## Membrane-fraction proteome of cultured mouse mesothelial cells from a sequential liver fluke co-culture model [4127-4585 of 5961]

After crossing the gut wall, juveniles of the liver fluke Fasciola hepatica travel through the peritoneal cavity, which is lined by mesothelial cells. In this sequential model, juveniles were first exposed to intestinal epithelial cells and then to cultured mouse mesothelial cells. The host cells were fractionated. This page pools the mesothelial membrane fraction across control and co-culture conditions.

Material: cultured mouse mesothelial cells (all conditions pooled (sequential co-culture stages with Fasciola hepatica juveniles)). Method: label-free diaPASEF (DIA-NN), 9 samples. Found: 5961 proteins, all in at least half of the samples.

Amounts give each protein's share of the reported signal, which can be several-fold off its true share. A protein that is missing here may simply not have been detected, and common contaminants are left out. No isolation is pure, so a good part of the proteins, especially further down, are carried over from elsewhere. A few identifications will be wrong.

| gene | protein name | abundance (ppm) |
| --- | --- | --- |
| Chmp2b | Charged multivesicular body protein 2b | 23 |
| Sec22a | Vesicle-trafficking protein SEC22a | 23 |
| Gpatch1 | G patch domain-containing protein 1 | 23 |
| Adam15 | Disintegrin and metalloproteinase domain-containing protein 15 | 23 |
| Pdzd8 | PDZ domain-containing protein 8 | 23 |
| Clcn3 | H(+)/Cl(-) exchange transporter 3 | 23 |
| Dym | Dymeclin | 23 |
| Wrnip1 | ATPase WRNIP1 | 23 |
| Ccdc50 | Coiled-coil domain-containing protein 50 | 23 |
| Macroh2a1 | Core histone macro-H2A.1 | 23 |
| Hdac6 | Protein deacetylase HDAC6 | 22 |
| Cobll1 | Cordon-bleu protein-like 1 | 22 |
| Tasor | Protein TASOR | 22 |
| Casp7 | Caspase-7 | 22 |
| Frs2 | Fibroblast growth factor receptor substrate 2 | 22 |
| Mmadhc | Cobalamin trafficking protein CblD | 22 |
| Ube2j2 | Ubiquitin-conjugating enzyme E2 J2 | 22 |
| Rwdd1 | RWD domain-containing protein 1 | 22 |
| Lrrc1 | Leucine-rich repeat-containing protein 1 | 22 |
| Yif1a | Protein YIF1A | 22 |
| Mpdu1 | Mannose-P-dolichol utilization defect 1 protein | 22 |
| Rrp36 | Ribosomal RNA processing protein 36 homolog | 22 |
| Lrp5 | Low-density lipoprotein receptor-related protein 5 | 22 |
| Eya3 | Protein phosphatase EYA3 | 22 |
| Uqcc5 | Ubiquinol-cytochrome c reductase complex assembly factor 5 | 22 |
| Kif23 | Kinesin-like protein KIF23 | 22 |
| Nmd3 | 60S ribosomal export protein NMD3 | 22 |
| Tep1 | Telomerase protein component 1 | 22 |
| Ranbp10 | Ran-binding protein 10 | 22 |
| Cwc25 | Pre-mRNA-splicing factor CWC25 homolog | 22 |
| Nipbl | Nipped-B-like protein | 22 |
| Gsn | Gelsolin | 22 |
| Rere | Arginine-glutamic acid dipeptide repeats protein | 22 |
| Rcor3/Rcor1 | REST corepressor 3 | 22 |
| Bcat1 | Branched-chain-amino-acid aminotransferase, cytosolic | 22 |
| Cwc27 | Spliceosome-associated protein CWC27 homolog | 22 |
| Ifrd2 | Interferon-related developmental regulator 2 | 22 |
| Bltp1 | Bridge-like lipid transfer protein family member 1 | 22 |
| Gtf2h4 | General transcription factor IIH subunit 4 | 22 |
| Slc25a28 | Mitoferrin-2 | 22 |
| Mapt | Microtubule-associated protein tau | 22 |
| Casp3 | Caspase-3 | 22 |
| Tgfb1 | Transforming growth factor beta-1 proprotein | 22 |
| Rad50 | DNA repair protein RAD50 | 22 |
| Pigw | Glucosaminyl-phosphatidylinositol-acyltransferase PIGW | 22 |
| Ppm1f | Protein phosphatase 1F | 22 |
| Trim24 | Transcription intermediary factor 1-alpha | 22 |
| Hcfc2 | Host cell factor 2 | 22 |
| Ints10 | Integrator complex subunit 10 | 22 |
| Tubal3 | Tubulin alpha chain-like 3 | 22 |
| Myo1b | Unconventional myosin-Ib | 22 |
| Ddx55 | ATP-dependent RNA helicase DDX55 | 22 |
| Mtfr1l | Mitochondrial fission regulator 1-like | 22 |
| Nbn | Nibrin | 22 |
| Atf6b | Cyclic AMP-dependent transcription factor ATF-6 beta | 22 |
| Cdc123 | Translation initiation factor eIF2 assembly protein | 22 |
| Vamp4 | Vesicle-associated membrane protein 4 | 22 |
| Yeats2 | YEATS domain-containing protein 2 | 22 |
| Birc6 | Dual E2 ubiquitin-conjugating enzyme/E3 ubiquitin-protein ligase BIRC6 | 22 |
| Ubl4a | Ubiquitin-like protein 4A | 22 |
| Ccnh | Cyclin-H | 22 |
| Kdelr1 | ER lumen protein-retaining receptor 1 | 22 |
| Osbpl11 | Oxysterol-binding protein-related protein 11 | 22 |
| Gramd1a | Protein Aster-A | 22 |
| Nudcd3 | NudC domain-containing protein 3 | 22 |
| Ace | Angiotensin-converting enzyme | 22 |
| Gemin2 | Gem-associated protein 2 | 21 |
| Psmg1 | Proteasome assembly chaperone 1 | 21 |
| Mtg2 | Mitochondrial ribosome-associated GTPase 2 | 21 |
| Polr3c | DNA-directed RNA polymerase III subunit RPC3 | 21 |
| Zbtb43 | Zinc finger and BTB domain-containing protein 43 | 21 |
| Llph | Protein LLP homolog | 21 |
| Sh3pxd2a | SH3 and PX domain-containing protein 2A | 21 |
| Rnf20 | E3 ubiquitin-protein ligase BRE1A | 21 |
| Gnpda1 | Glucosamine-6-phosphate deaminase 1 | 21 |
| Rufy1 | RUN and FYVE domain-containing protein 1 | 21 |
| Polg | DNA polymerase subunit gamma-1 | 21 |
| Arv1 | Protein ARV1 | 21 |
| Rhbdd2 | Rhomboid domain-containing protein 2 | 21 |
| Cops8 | COP9 signalosome complex subunit 8 | 21 |
| Pold3 | DNA polymerase delta subunit 3 | 21 |
| Bpnt1 | 3'(2'),5'-bisphosphate nucleotidase 1 | 21 |
| Shroom4 | Protein Shroom4 | 21 |
| Zeb2 | Zinc finger E-box-binding homeobox 2 | 21 |
| Rps6ka3 | Ribosomal protein S6 kinase alpha-3 | 21 |
| Fbxo7 | F-box only protein 7 | 21 |
| Serpine1 | Plasminogen activator inhibitor 1 | 21 |
| Leprot | Leptin receptor gene-related protein | 21 |
| Psme4 | Proteasome activator complex subunit 4 | 21 |
| Slc25a25 | Mitochondrial adenyl nucleotide antiporter SLC25A25 | 21 |
| Washc3 | WASH complex subunit 3 | 21 |
| Shoc2 | Leucine-rich repeat protein SHOC-2 | 21 |
| Fnta | Protein farnesyltransferase/geranylgeranyltransferase type-1 subunit alpha | 21 |
| Ptprz1 | Receptor-type tyrosine-protein phosphatase zeta | 21 |
| Rsf1 | Remodeling and spacing factor 1 | 21 |
| Bcl2l12 | BCL2 like 12 | 21 |
| Tspan14 | Tetraspanin-14 | 21 |
| Mtor | Serine/threonine-protein kinase mTOR | 21 |
| Ndufb1 | NADH dehydrogenase [ubiquinone] 1 beta subcomplex subunit 1 | 21 |
| Med6 | Mediator of RNA polymerase II transcription subunit 6 | 21 |
| Helz2 | 3'-5' exoribonuclease HELZ2 | 21 |
| Golph3l | Golgi phosphoprotein 3-like | 21 |
| Timm17a | Mitochondrial import inner membrane translocase subunit Tim17-A | 21 |
| Pip4k2b | Phosphatidylinositol 5-phosphate 4-kinase type-2 beta | 21 |
| Spin1 | Spindlin-1 | 21 |
| Trappc11 | Trafficking protein particle complex subunit 11 | 21 |
| Sars2 | Serine--tRNA ligase, mitochondrial | 21 |
| Ipo11 | Importin-11 | 21 |
| Atg3 | Ubiquitin-like-conjugating enzyme ATG3 | 21 |
| Nudt19 | Acyl-coenzyme A diphosphatase NUDT19 | 21 |
| Rnf13 | E3 ubiquitin-protein ligase RNF13 | 21 |
| Mocs1 | Molybdenum cofactor biosynthesis protein 1 | 21 |
| Usp47 | Ubiquitin carboxyl-terminal hydrolase 47 | 21 |
| Mkln1 | Muskelin | 21 |
| Acss2 | Acetyl-coenzyme A synthetase, cytoplasmic | 21 |
| Pigx | GPI alpha-1,4-mannosyltransferase I, stabilizing subunit | 21 |
| Mtmr9 | Myotubularin-related protein 9 | 21 |
| Tcf20 | Transcription factor 20 | 21 |
| Palld | Palladin | 21 |
| Slc39a6 | Zinc transporter ZIP6 | 21 |
| Rps6ka4 | Ribosomal protein S6 kinase alpha-4 | 21 |
| Zdhhc3 | Palmitoyltransferase ZDHHC3 | 21 |
| Rmnd1 | Required for meiotic nuclear division protein 1 homolog | 21 |
| Arg1 | Arginase-1 | 21 |
| Slc6a9 | Sodium- and chloride-dependent glycine transporter 1 | 21 |
| Spag7 | Sperm-associated antigen 7 | 21 |
| Parg | Poly(ADP-ribose) glycohydrolase | 21 |
| Chd1l | Chromodomain-helicase-DNA-binding protein 1-like | 21 |
| Tnfrsf12a | Tumor necrosis factor receptor superfamily member 12A | 21 |
| Polr3a | DNA-directed RNA polymerase subunit | 21 |
| Tmem214 | Transmembrane protein 214 | 21 |
| Eri1 | 3'-5' exoribonuclease 1 | 21 |
| Aacs | Acetoacetyl-CoA synthetase | 21 |
| Def6 | Differentially expressed in FDCP 6 | 21 |
| Oasl1 | 2'-5'-oligoadenylate synthase-like protein 1 | 21 |
| Fam114a1 | Protein Noxp20 | 21 |
| Arid4b | AT-rich interactive domain-containing protein 4B | 21 |
| Zmym4 | Zinc finger MYM-type protein 4 | 21 |
| Morf4l1 | Mortality factor 4-like protein 1 | 21 |
| Fam234b | Protein FAM234B | 21 |
| Bap1 | Ubiquitin carboxyl-terminal hydrolase BAP1 | 21 |
| Rbbp9 | Serine hydrolase RBBP9 | 21 |
| Atrn | Attractin | 21 |
| Ccdc51 | Mitochondrial potassium channel | 21 |
| Hspb8 | Heat shock protein beta-8 | 21 |
| Taok3 | Serine/threonine-protein kinase TAO3 | 21 |
| Serinc3 | Serine incorporator 3 | 21 |
| Sacs | Sacsin | 21 |
| Camk1 | Calcium/calmodulin-dependent protein kinase type 1 | 20 |
| Slc52a3 | Solute carrier family 52, riboflavin transporter, member 3 | 20 |
| Micall2 | MICAL-like protein 2 | 20 |
| Loxl1 | Lysyl oxidase homolog 1 | 20 |
| Psmg3 | Proteasome assembly chaperone 3 | 20 |
| Atf6 | Cyclic AMP-dependent transcription factor ATF-6 alpha | 20 |
| Cks1b | Cyclin-dependent kinases regulatory subunit 1 | 20 |
| Mapk8 | Mitogen-activated protein kinase 8 | 20 |
| Mcub | Calcium uniporter regulatory subunit MCUb, mitochondrial | 20 |
| Psmf1 | Proteasome inhibitor PI31 subunit | 20 |
| Uprt | Uracil phosphoribosyltransferase homolog | 20 |
| Mtg1 | Mitochondrial ribosome-associated GTPase 1 | 20 |
| Vcpip1 | Deubiquitinating protein VCPIP1 | 20 |
| Nadk | NAD kinase | 20 |
| Rnaseh2b | Ribonuclease H2 subunit B | 20 |
| Atp2b4 | Plasma membrane calcium-transporting ATPase 4 | 20 |
| Atg5 | Autophagy protein 5 | 20 |
| Lamb2 | Laminin subunit beta-2 | 20 |
| Rhbdf2 | Inactive rhomboid protein 2 | 20 |
| Snf8 | Vacuolar-sorting protein SNF8 | 20 |
| Ryr3 | Ryanodine receptor 3 | 20 |
| Ccdc126 | Coiled-coil domain-containing protein 126 | 20 |
| Kat7 | Histone acetyltransferase KAT7 | 20 |
| Pign | GPI ethanolamine phosphate transferase 1 | 20 |
| Mon1b | Vacuolar fusion protein MON1 homolog B | 20 |
| Sdcbp | Syntenin-1 | 20 |
| Pex1 | Peroxisomal ATPase PEX1 | 20 |
| Ttc7a | Tetratricopeptide repeat protein 7A | 20 |
| Apip | Methylthioribulose-1-phosphate dehydratase | 20 |
| Alg6 | Dolichyl pyrophosphate Man9GlcNAc2 alpha-1,3-glucosyltransferase | 20 |
| Pigg | Phosphatidylinositol glycan anchor biosynthesis, class G | 20 |
| Plxna1 | Plexin-A1 | 20 |
| Fam210b | Protein FAM210B, mitochondrial | 20 |
| Ivns1abp | Influenza virus NS1A-binding protein homolog | 20 |
| Hells | Lymphocyte-specific helicase | 20 |
| Igbp1 | Immunoglobulin-binding protein 1 | 20 |
| Lactb | Serine beta-lactamase-like protein LACTB, mitochondrial | 20 |
| Spty2d1 | Protein SPT2 homolog | 20 |
| Setd7 | Histone-lysine N-methyltransferase SETD7 | 20 |
| Mical1 | [F-actin]-monooxygenase MICAL1 | 20 |
| Mgat5 | Alpha-1,6-mannosylglycoprotein 6-beta-N-acetylglucosaminyltransferase A | 20 |
| Gnb3 | Guanine nucleotide-binding protein G(I)/G(S)/G(T) subunit beta-3 | 20 |
| Ddi2 | Protein DDI1 homolog 2 | 20 |
| Rab30 | Ras-related protein Rab-30 | 20 |
| Dtd2 | D-aminoacyl-tRNA deacylase 2 | 20 |
| Hmbs | Porphobilinogen deaminase | 20 |
| Ints6 | Integrator complex subunit 6 | 20 |
| Tom1l2 | TOM1-like protein 2 | 20 |
| Slc9a8 | Sodium/hydrogen exchanger 8 | 20 |
| Apeh | Acylamino-acid-releasing enzyme | 20 |
| Tgfbr1 | TGF-beta receptor type-1 | 20 |
| Sapcd2 | Suppressor APC domain-containing protein 2 | 20 |
| Golm2 | Protein GOLM2 | 20 |
| Armh3 | Armadillo-like helical domain-containing protein 3 | 20 |
| Zrsr2/Zrsr2-ps1 | U2 small nuclear ribonucleoprotein auxiliary factor 35 kDa subunit-related protein 2 | 20 |
| Ctdsp1 | Carboxy-terminal domain RNA polymerase II polypeptide A small phosphatase 1 | 20 |
| Arhgap21 | Rho GTPase-activating protein 21 | 20 |
| Klhl11 | Kelch-like protein 11 | 20 |
| Eipr1 | EARP and GARP complex-interacting protein 1 | 20 |
| Csl | Citrate synthase | 20 |
| Brk1 | Protein BRICK1 | 20 |
| Mboat1 | Membrane-bound glycerophospholipid O-acyltransferase 1 | 19 |
| Msl1 | Male-specific lethal 1 homolog | 19 |
| Adipor1 | Adiponectin receptor protein 1 | 19 |
| Oxsm | 3-oxoacyl-[acyl-carrier-protein] synthase, mitochondrial | 19 |
| Rabgap1 | Rab GTPase-activating protein 1 | 19 |
| Uap1l1 | UDP-N-acetylhexosamine pyrophosphorylase-like protein 1 | 19 |
| Miga2 | Mitoguardin 2 | 19 |
| Cln8 | Protein CLN8 | 19 |
| Zpr1 | Zinc finger protein ZPR1 | 19 |
| Vasn | Vasorin | 19 |
| Map2k3 | Dual specificity mitogen-activated protein kinase kinase 3 | 19 |
| Eml3 | Echinoderm microtubule-associated protein-like 3 | 19 |
| Dixdc1 | Dixin | 19 |
| Ect2 | Protein ECT2 | 19 |
| Fmnl3 | Formin-like protein 3 | 19 |
| Ppp6r3 | Serine/threonine-protein phosphatase 6 regulatory subunit 3 | 19 |
| Rbm15b | Putative RNA-binding protein 15B | 19 |
| Kctd10 | BTB/POZ domain-containing adapter for CUL3-mediated RhoA degradation protein 3 | 19 |
| Pih1d1 | PIH1 domain-containing protein 1 | 19 |
| Ptpn13 | Tyrosine-protein phosphatase non-receptor type 13 | 19 |
| Znf330 | Zinc finger protein 330 | 19 |
| Ubqln4 | Ubiquilin-4 | 19 |
| Slain2 | SLAIN motif-containing protein 2 | 19 |
| Rela | Transcription factor p65 | 19 |
| Zdhhc7 | Palmitoyltransferase ZDHHC7 | 19 |
| Nagk | N-acetyl-D-glucosamine kinase | 19 |
| Arid1b | AT-rich interactive domain-containing protein 1B | 19 |
| Maco1 | Macoilin | 19 |
| Atp9b | Probable phospholipid-transporting ATPase IIB | 19 |
| Arfgef2 | Brefeldin A-inhibited guanine nucleotide-exchange protein 2 | 19 |
| Mdc1 | Mediator of DNA damage checkpoint protein 1 | 19 |
| Ints8 | Integrator complex subunit 8 | 19 |
| Ndst2 | Bifunctional heparan sulfate N-deacetylase/N-sulfotransferase 2 | 19 |
| Trim25 | E3 ubiquitin/ISG15 ligase TRIM25 | 19 |
| Tead3 | Transcriptional enhancer factor TEF-5 | 19 |
| Btbd2 | BTB domain containing 2 | 19 |
| Cnot8 | CCR4-NOT transcription complex subunit 8 | 19 |
| Klhl9 | Kelch-like protein 9 | 19 |
| Pcnx3 | Pecanex-like protein 3 | 19 |
| Sfxn2 | Sideroflexin-2 | 19 |
| Carhsp1 | Calcium-regulated heat stable protein 1 | 19 |
| Nktr | NK-tumor recognition protein | 19 |
| Brca1 | Breast cancer type 1 susceptibility protein homolog | 19 |
| 2310061I04Rik | RIKEN cDNA 2310061I04 gene | 19 |
| Pinx1 | PIN2/TERF1-interacting telomerase inhibitor 1 | 19 |
| Fanci | Fanconi anemia group I protein homolog | 19 |
| Aak1 | AP2-associated protein kinase 1 | 19 |
| Znhit3 | Zinc finger HIT domain-containing protein 3 | 19 |
| Sec11c | Signal peptidase complex catalytic subunit SEC11C | 19 |
| Hmga1 | High mobility group protein HMG-I/HMG-Y | 19 |
| Ehd2 | EH domain-containing protein 2 | 19 |
| Thg1l | Probable tRNA(His) guanylyltransferase | 19 |
| Itfg1 | T-cell immunomodulatory protein | 19 |
| Rpap3 | RNA polymerase II-associated protein 3 | 19 |
| Pkp4 | Plakophilin-4 | 19 |
| Tatdn1 | Deoxyribonuclease TATDN1 | 19 |
| Emsy | BRCA2-interacting transcriptional repressor EMSY | 19 |
| Ncapg2 | Condensin-2 complex subunit G2 | 19 |
| Wdr20 | WD repeat-containing protein 20 | 19 |
| Pfkp | ATP-dependent 6-phosphofructokinase, platelet type | 19 |
| Ndfip2 | NEDD4 family-interacting protein 2 | 19 |
| Gnpnat1 | Glucosamine 6-phosphate N-acetyltransferase | 19 |
| Atr | Serine/threonine-protein kinase ATR | 19 |
| Tsc22d1 | TSC22 domain family protein 1 | 19 |
| Fbxl18 | F-box and leucine-rich repeat protein 18 | 19 |
| Slc35a3 | UDP-N-acetylglucosamine transporter | 19 |
| Rdh10 | Retinol dehydrogenase 10 | 19 |
| Arrb1 | Beta-arrestin-1 | 19 |
| Shroom3 | Protein Shroom3 | 19 |
| Rnpc3 | RNA-binding region-containing protein 3 | 19 |
| Nol9 | Polynucleotide 5'-hydroxyl-kinase NOL9 | 19 |
| Glrx2 | Glutaredoxin-2, mitochondrial | 19 |
| Bcar1 | Breast cancer anti-estrogen resistance protein 1 | 19 |
| Wbp4 | WW domain-binding protein 4 | 19 |
| Rex1bd | Required for excision 1-B domain-containing protein | 19 |
| Gtf2h1 | General transcription factor IIH subunit 1 | 19 |
| Lpar4 | Lysophosphatidic acid receptor 4 | 19 |
| Phkb | Phosphorylase b kinase regulatory subunit beta | 19 |
| Vrk2 | Serine/threonine-protein kinase VRK2 | 19 |
| Dgcr2 | Integral membrane protein DGCR2/IDD | 19 |
| Sqstm1 | Sequestosome-1 | 18 |
| Col4a1 | Collagen alpha-1(IV) chain | 18 |
| Asrgl1 | Isoaspartyl peptidase/L-asparaginase | 18 |
| Nfkb1 | Nuclear factor NF-kappa-B p105 subunit | 18 |
| Kif20a | Kinesin-like protein KIF20A | 18 |
| Ncor2 | Nuclear receptor corepressor 2 | 18 |
| Dnajb2 | DnaJ homolog subfamily B member 2 | 18 |
| Aifm2 | Ferroptosis suppressor protein 1 | 18 |
| Czib | CXXC motif containing zinc binding protein | 18 |
| Ranbp6 | Ran-binding protein 6 | 18 |
| Desi2 | Deubiquitinase DESI2 | 18 |
| Ep300/Crebbp | Histone acetyltransferase p300 | 18 |
| Trappc2l | Trafficking protein particle complex subunit 2-like protein | 18 |
| Kif1b | Kinesin-like protein KIF1B | 18 |
| Cnot11 | CCR4-NOT transcription complex subunit 11 | 18 |
| Mast4 | Microtubule-associated serine/threonine-protein kinase 4 | 18 |
| Ppp3cb | Serine/threonine-protein phosphatase 2B catalytic subunit beta isoform | 18 |
| Mfsd3 | Major facilitator superfamily domain-containing protein 3 | 18 |
| Brd8 | Bromodomain-containing protein 8 | 18 |
| Avl9 | Late secretory pathway protein AVL9 homolog | 18 |
| Tprg1l | Tumor protein p63-regulated gene 1-like protein | 18 |
| Tdrd7 | Tudor domain-containing protein 7 | 18 |
| Med27 | Mediator of RNA polymerase II transcription subunit 27 | 18 |
| Dctd | Deoxycytidylate deaminase | 18 |
| Phax | Phosphorylated adapter RNA export protein | 18 |
| Top3b | DNA topoisomerase 3-beta-1 | 18 |
| Aspscr1 | Tether containing UBX domain for GLUT4 | 18 |
| Eif2b5 | Translation initiation factor eIF2B subunit epsilon | 18 |
| B4galt1 | Beta-1,4-galactosyltransferase 1 | 18 |
| C1galt1c1 | C1GALT1-specific chaperone 1 | 18 |
| Abr | Active breakpoint cluster region-related protein | 18 |
| Fhod1 | FH1/FH2 domain-containing protein 1 | 18 |
| Clip2 | CAP-Gly domain-containing linker protein 2 | 18 |
| Fn3krp | Ketosamine-3-kinase | 18 |
| Scaper | S phase cyclin A-associated protein in the ER | 18 |
| Aurka | Aurora kinase A | 18 |
| Loxl4 | Lysyl oxidase homolog 4 | 18 |
| Sipa1l1 | Signal-induced proliferation-associated 1-like protein 1 | 18 |
| Rnf170 | E3 ubiquitin-protein ligase RNF170 | 18 |
| Akt1s1 | Proline-rich AKT1 substrate 1 | 18 |
| Med4 | Mediator of RNA polymerase II transcription subunit 4 | 18 |
| Zmynd8 | Zinc finger, MYND-type containing 8 | 18 |
| Tmem68 | DGAT1/2-independent enzyme synthesizing storage lipids | 18 |
| Ubxn8 | UBX domain-containing protein 8 | 18 |
| Snx17 | Sorting nexin-17 | 18 |
| Serpinb6c | Serine (or cysteine) peptidase inhibitor, clade B, member 6c | 18 |
| Lpar1 | Lysophosphatidic acid receptor 1 | 18 |
| Nt5c2 | Cytosolic purine 5'-nucleotidase | 18 |
| Eif2b4 | Translation initiation factor eIF2B subunit delta | 18 |
| Pex6 | Peroxisomal ATPase PEX6 | 18 |
| Ppp4r2 | Serine/threonine-protein phosphatase 4 regulatory subunit 2 | 18 |
| Phc2 | Polyhomeotic-like protein 2 | 18 |
| Uba5 | Ubiquitin-like modifier-activating enzyme 5 | 18 |
| Lmtk2 | Serine/threonine-protein kinase LMTK2 | 18 |
| Wdr37 | WD repeat-containing protein 37 | 18 |
| Cyp4f17 | Cytochrome P450, family 4, subfamily f, polypeptide 17 | 18 |
| Tp53bp2 | Apoptosis-stimulating of p53 protein 2 | 18 |
| Znf687 | Zinc finger protein 687 | 18 |
| Reps1 | RalBP1-associated Eps domain-containing protein 1 | 18 |
| Dph5 | Diphthine methyl ester synthase | 18 |
| Dcun1d3 | DCN1-like protein 3 | 18 |
| Kif4 | Chromosome-associated kinesin KIF4 | 18 |
| Fancd2 | Fanconi anemia group D2 protein homolog | 18 |
| Elmo2 | Engulfment and cell motility protein 2 | 18 |
| Tax1bp1 | Tax1-binding protein 1 homolog | 18 |
| Tfcp2 | Alpha-globin transcription factor CP2 | 18 |
| Mospd1 | Motile sperm domain-containing protein 1 | 18 |
| Ascc1 | Activating signal cointegrator 1 complex subunit 1 | 18 |
| Senp7 | Sentrin-specific protease 7 | 18 |
| Nudt3 | Diphosphoinositol polyphosphate phosphohydrolase 1 | 18 |
| Filip1l | Filamin A-interacting protein 1-like | 18 |
| Samd1 | Sterile alpha motif domain-containing protein 1 | 18 |
| Aff4 | AF4/FMR2 family member 4 | 18 |
| Plcb3 | 1-phosphatidylinositol 4,5-bisphosphate phosphodiesterase beta-3 | 18 |
| Pnpla8 | Calcium-independent phospholipase A2-gamma | 18 |
| Reep3 | Receptor expression-enhancing protein 3 | 18 |
| Dmac2 | Distal membrane-arm assembly complex protein 2 | 18 |
| Kdm1b | Lysine-specific histone demethylase 1B | 18 |
| Ptprs | Receptor-type tyrosine-protein phosphatase S | 17 |
| Zmym2 | Zinc finger MYM-type protein 2 | 17 |
| Ecd | Protein ecdysoneless homolog | 17 |
| Brd3 | Bromodomain-containing protein 3 | 17 |
| Gga1 | ADP-ribosylation factor-binding protein GGA1 | 17 |
| Lrch3 | DISP complex protein LRCH3 | 17 |
| Fmo5 | Flavin-containing monooxygenase 5 | 17 |
| Ube2h | Ubiquitin-conjugating enzyme E2 H | 17 |
| Rfk | Riboflavin kinase | 17 |
| Ccdc167 | Coiled-coil domain-containing protein 167 | 17 |
| Zc3h4 | Zinc finger CCCH domain-containing protein 4 | 17 |
| Abhd17b | Alpha/beta hydrolase domain-containing protein 17B | 17 |
| Stxbp5 | Syntaxin-binding protein 5 | 17 |
| Plekhh3 | Pleckstrin homology domain-containing family H member 3 | 17 |
| Pls1 | Plastin-1 | 17 |
| Appl1 | DCC-interacting protein 13-alpha | 17 |
| Ttc27 | Tetratricopeptide repeat protein 27 | 17 |
| Mpzl1 | Myelin protein zero-like protein 1 | 17 |
| Orc4 | Origin recognition complex subunit 4 | 17 |
| Sco2 | Protein SCO2 homolog, mitochondrial | 17 |
| Akap8l | A-kinase anchor protein 8-like | 17 |
| Srp19 | Signal recognition particle 19 kDa protein | 17 |
| Kat2a | Histone acetyltransferase KAT2A | 17 |
| Trmt112 | Multifunctional methyltransferase subunit TRM112-like protein | 17 |
| Micu2 | Calcium uptake protein 2, mitochondrial | 17 |
| Tanc1 | Protein TANC1 | 17 |
| Lpp | Lipoma-preferred partner homolog | 17 |
| Surf1 | Surfeit locus protein 1 | 17 |
| Ahsa2 | Activator of 90 kDa heat shock protein ATPase homolog 2 | 17 |
| Abcd1 | ATP-binding cassette sub-family D member 1 | 17 |
| Itih5 | Inter-alpha-trypsin inhibitor heavy chain H5 | 17 |
| Nr2c2 | Nuclear receptor subfamily 2 group C member 2 | 17 |
| Cenpe | Centromere-associated protein E | 17 |
| Rhod | Rho-related GTP-binding protein RhoD | 17 |
| Ndc80 | Kinetochore protein NDC80 homolog | 17 |
| H1-4 | Histone H1.4 | 17 |
| Prr11 | Proline-rich protein 11 | 17 |
| Emilin1 | EMILIN-1 | 17 |
| Ctnnb1 | Catenin beta-1 | 17 |
| Ubr2 | E3 ubiquitin-protein ligase UBR2 | 17 |
| Cox11 | Cytochrome c oxidase assembly protein COX11, mitochondrial | 17 |
| Foxk1 | Forkhead box protein K1 | 17 |
| Traf7 | E3 ubiquitin-protein ligase TRAF7 | 17 |
| Nek6 | Serine/threonine-protein kinase Nek6 | 17 |
| Cdc42bpa | Serine/threonine-protein kinase MRCK alpha | 17 |
| Gclc | Glutamate--cysteine ligase catalytic subunit | 17 |
| Strip2 | Striatin-interacting proteins 2 | 17 |
| Afg1l | AFG1-like ATPase | 17 |
| Gpr180 | Integral membrane protein GPR180 | 17 |
| Pikfyve | 1-phosphatidylinositol 3-phosphate 5-kinase | 17 |
| Mphosph6 | M-phase phosphoprotein 6 | 17 |
| Cdca8 | Borealin | 17 |
| Sirt2 | NAD-dependent protein deacetylase sirtuin-2 | 17 |
| Eif4e2 | Eukaryotic translation initiation factor 4E type 2 | 17 |
| Fhip2a | FHF complex subunit HOOK interacting protein 2A | 17 |
| Fryl | FRY like transcription coactivator | 17 |
| Pcgf2 | Polycomb group RING finger protein 2 | 17 |
| Gid8 | Glucose-induced degradation protein 8 homolog | 17 |
| Trrap | Transformation/transcription domain-associated protein | 17 |
| Unc119b | Protein unc-119 homolog B | 17 |
| Pex26 | Peroxisome assembly protein 26 | 17 |
| Tnk2 | Activated CDC42 kinase 1 | 17 |
| Suco | SUN domain-containing ossification factor | 17 |
| Ogfr | Opioid growth factor receptor | 17 |
| Tomm40l | Mitochondrial import receptor subunit TOM40B | 17 |
| Tbk1 | Serine/threonine-protein kinase TBK1 | 17 |
| Dnajc1 | DnaJ homolog subfamily C member 1 | 17 |
| Sipa1 | Signal-induced proliferation-associated protein 1 | 17 |
| Gtf3c4 | General transcription factor 3C polypeptide 4 | 17 |
| Adam22 | Disintegrin and metalloproteinase domain-containing protein 22 | 17 |
| Itsn1 | Intersectin-1 | 17 |
| Agfg2 | Arf-GAP domain and FG repeat-containing protein 2 | 17 |
| Trappc13 | Trafficking protein particle complex subunit 13 | 17 |
| Fam114a2 | Protein FAM114A2 | 17 |
| Nae1 | NEDD8-activating enzyme E1 regulatory subunit | 17 |
| Atg16l1 | Autophagy-related protein 16-1 | 17 |
| Mcts2/Mcts1 | Malignant T-cell-amplified sequence 2 | 17 |
| Rtf1 | RNA polymerase-associated protein RTF1 homolog | 17 |
| Nudt12 | NAD-capped RNA hydrolase NUDT12 | 17 |
| Xrcc4 | DNA repair protein XRCC4 | 17 |
| Prorsd1 | Prolyl-tRNA synthetase associated domain-containing protein 1 | 17 |
| Kntc1 | Kinetochore-associated protein 1 | 17 |
| Tpmt | Thiopurine S-methyltransferase | 17 |
| Baz2a | Bromodomain adjacent to zinc finger domain protein 2A | 17 |
| Ip6k1 | Inositol hexakisphosphate kinase 1 | 17 |
| Cenpv | Centromere protein V | 17 |
| Zdhhc5 | Palmitoyltransferase ZDHHC5 | 17 |
| Tbcb | Tubulin-folding cofactor B | 17 |
| Smg8 | Nonsense-mediated mRNA decay factor SMG8 | 17 |
| St14 | Suppressor of tumorigenicity 14 protein homolog | 17 |
| Gnptab | N-acetylglucosamine-1-phosphotransferase subunits alpha/beta | 17 |
| Dgcr8 | Microprocessor complex subunit DGCR8 | 16 |